**alpha-L-fucosidase (A0A3Q7J033), Solanum lycopersicum**

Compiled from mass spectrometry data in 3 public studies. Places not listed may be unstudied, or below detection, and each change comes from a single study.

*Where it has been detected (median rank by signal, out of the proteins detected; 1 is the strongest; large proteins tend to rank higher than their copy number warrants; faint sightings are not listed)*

stamen — no. 430 of 2100 (1 study)
leaf — no. 1100 of 2100 (1 study)

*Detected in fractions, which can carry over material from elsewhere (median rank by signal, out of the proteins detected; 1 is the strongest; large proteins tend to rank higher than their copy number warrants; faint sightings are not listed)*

phloem exudate — no. 510 of 1900 (1 study)